# Rattus norvegicus LOC100909715 [D4A3X1]

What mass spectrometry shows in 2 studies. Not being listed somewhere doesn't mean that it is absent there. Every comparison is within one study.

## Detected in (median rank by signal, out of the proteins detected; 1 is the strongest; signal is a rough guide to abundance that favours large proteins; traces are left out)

• INS-1 cells	rank 3200 of 4600 (1 study)

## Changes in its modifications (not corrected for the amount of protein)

• S66 phosphorylation (D4A3X1): hyperosmotic stress vs untreated [differentiated rat L6 myotubes]: 13-fold lower (n=3)
• S67 phosphorylation (D4A3X1): DNP vs untreated [differentiated rat L6 myotubes]: 5.8-fold higher (n=4)